**YJU2B Probable splicing factor YJU2B, Homo sapiens [P13994]**

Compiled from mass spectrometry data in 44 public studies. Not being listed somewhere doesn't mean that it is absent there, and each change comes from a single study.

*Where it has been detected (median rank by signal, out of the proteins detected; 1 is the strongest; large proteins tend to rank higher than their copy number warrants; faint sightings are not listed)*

iPSC-derived endothelial cells [#3500 of 6700 (1 study)]
HUVEC [#3500 of 6000 (1 study)]
Flp-In T-REx 293 cells [#4300 of 8300 (1 study)]
CD4+ T cells [#4200 of 7700 (1 study)]
PEO1 cells [#3800 of 6300 (1 study)]
Jurkat cells [#4800 of 8100 (2 studies, 4700 to 4900)]
D283 Med cells [#5200 of 9600 (1 study)]
HEK293T cells [#5100 of 8500 (4 studies, 4600 to 6800)]
SK-MEL-28 cells [#5800 of 11000 (1 study)]
1321N1 cells [#5900 of 11000 (1 study)]
LS180 cells [#5900 of 11000 (1 study)]
OV231 cells [#4900 of 7200 (1 study)]
MDA-MB-231 cells [#5400 of 8500 (2 studies, 4400 to 6400)]
HEK293 cells [#5800 of 9800 (2 studies, 5200 to 6500)]
Huh7 cells [#6200 of 11000 (1 study)]
RC-K8 cells [#5400 of 7800 (1 study)]
endothelial colony forming cells [#5500 of 8300 (1 study)]
MIA PaCa-2 cells [#6000 of 8600 (1 study)]
Merkel cell carcinoma xenograft tumor (Homo sapiens with Mus musculus) [#6700 of 11000 (1 study)]
MDA-MB-468 cells [#7100 of 11000 (1 study)]
HCT116 cells [#7200 of 11000 (1 study)]
iPSC-derived cardiomyocytes [#7500 of 11000 (1 study)]

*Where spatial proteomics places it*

nucleus [Flp-In 293 cells]

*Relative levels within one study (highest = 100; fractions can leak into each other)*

HCC1187 cells 100, HCC1937 cells 65, BT-549 cells 62, LCC2 cells 59, down to SK-BR-3 cells 47
HCC1599 cells 100, MDA-MB-453 cells 79, HCC1937 cells 73, MDA-MB-468 cells 71, down to SUM185PE cells 58

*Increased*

covalent PIN1 inhibitor CL41 vs DMSO [cultured human cells]: 1.3x (n=2)
hypoxia (1% O2, 1 week) vs normoxia (21% O2) [human HEK293 wild-type cells]: 1.5x (n=3)
MLN4924 (2 µM, 24 h) vs DMSO [human HEK293T cells]: 1.5x (n=3)
chronic heat stress 39 °C for 4 days vs 37 °C, Hsp90α knockout [human HEK293T cells]: 2x (n=3)
chronic heat stress 39 °C for 4 days vs 37 °C, Hsp90β knockout [human HEK293T cells]: 2.7x (n=3)
day 3 of neuronal differentiation vs undifferentiated iPSCs [human KOLF2.1J iPSCs differentiated into neurons in culture]: 1.9x (n=5)
day 7 of neuronal differentiation vs undifferentiated iPSCs [human KOLF2.1J iPSCs differentiated into neurons in culture]: 1.7x (n=5)
day 14 of neuronal differentiation vs undifferentiated iPSCs [human KOLF2.1J iPSCs differentiated into neurons in culture]: 1.6x (n=5)
day 4 of differentiation vs day 0 iPSCs [human Ff-I01 iPSCs differentiated into hepatocyte-like cells in 2D culture]: 2.1x (n=2)
day 7 of differentiation vs day 0 iPSCs [human Ff-I01 iPSCs differentiated into hepatocyte-like cells in 2D culture]: 2.4x (n=3)
day 9 of differentiation vs day 0 iPSCs [human Ff-I01 iPSCs differentiated into hepatocyte-like cells in 2D culture]: 1.8x (n=3)
day 11 of differentiation vs day 0 iPSCs [human Ff-I01 iPSCs differentiated into hepatocyte-like cells in 2D culture]: 1.7x (n=3)
tamoxifen-resistant (TAMR) cells with 4-hydroxytamoxifen vs parental cells in normal medium [human MCF7 breast cancer cells]: quantified only in TAMR (n=3)

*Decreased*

CB039 (24 h) vs DMSO [human HCT-116 colon cancer cells]: 1.8x (n=4)
DMAG-17 (3 days) vs untreated [proliferative early-passage human IMR90 lung fibroblasts]: 1.5x (n=3)
compound T (48 h) vs DMSO [human LNCaP cells]: 1.6x (n=3)
MVA infection (12 h) vs mock-infected (12 h) [PMA-differentiated human THP-1 macrophages]: 1.5x (n=2)
MVA infection with cytosine arabinoside (12 h) vs mock-infected (12 h) [PMA-differentiated human THP-1 macrophages]: 1.5x (n=2)

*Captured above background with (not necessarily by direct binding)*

RNPS1 C-terminal deletion-TurboID vs NLS-TurboID control [streptavidin pull-downs of biotinylated proteins from human HEK293 Flp-In T-REx cells expressing FLAG-TurboID constructs]: quantified only in RNPS1 DelC (n=4)
organic solvent extraction followed by Ti4+-IMAC capture vs total cell lysate [human 293T cells]: quantified only in Ti4+-IMAC capture (n=3)
BioID-Myc-EYA4 pull-down vs BioID-Myc alone [streptavidin pull-downs of biotinylated proteins from human HEK293T cells expressing BioID-Myc constructs]: quantified only in BioID-EYA4 (n=4)

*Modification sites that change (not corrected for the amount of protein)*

S300 phosphorylation (P13994): 10% serum (10 min) vs untreated [human BT-474 cells]: 16x higher (n=4)
S300 phosphorylation (P13994): 10% serum (10 min) vs untreated [human cardiac myocytes (HCM) in culture]: 2.7x higher (n=4)
S306 phosphorylation (P13994): 30 min anti-IgM stimulation vs unstimulated, both with DMSO solvent [human BL-2 Burkitt lymphoma cells]: 1.5x lower (n=2)
S332 phosphorylation (P13994): 10% serum (10 min) vs untreated [human cardiac myocytes (HCM) in culture]: 1.8x lower (n=4)
S332 phosphorylation (P13994): brigatinib (2.5 µM, 24 h) vs untreated [human OVCAR-8 ovarian cancer cells]: 1.4x higher (n=3)
S332 phosphorylation (P13994): USP7 inhibitor (4 h) vs untreated [human retinal pigment epithelial cells]: 1.4x lower (n=2)
S332 phosphorylation (P13994): okadaic acid vs untreated [human retinal pigment epithelial cells]: 1.3x lower (n=3)
S362 phosphorylation (P13994): USP7 inhibitor (2 h) vs untreated [human retinal pigment epithelial cells]: 1.8x lower (n=3)
S362 phosphorylation (P13994): USP7 inhibitor (4 h) vs untreated [human retinal pigment epithelial cells]: 2.3x lower (n=2)
S362 phosphorylation (P13994): okadaic acid vs untreated [human retinal pigment epithelial cells]: 1.8x lower (n=3)
S362 phosphorylation (P13994): insulin (10 nM, 15 min) vs unstimulated [human SH-SY5Y neuroblastoma cells, serum-starved for 4 h]: 1.6x higher (n=5)
S362 phosphorylation (P13994): 10 µM L41 (72 h) vs untreated [human U251 glioblastoma cells]: 1.6x higher (n=4)
S367 phosphorylation (P13994): cisplatin for 24 h vs untreated, V5 control cells [human OVCAR5 ovarian cancer cells]: quantified only in V5 cisplatin 24h (n=4)
S40 phosphorylation (P13994): 10% serum (10 min) vs untreated [human cardiac myocytes (HCM) in culture]: 13x higher (n=4)
S40 phosphorylation (P13994): glucagon vs vehicle [human hepatocellular carcinoma cells, phosphopeptide-enriched]: quantified only in glucagon (n=4)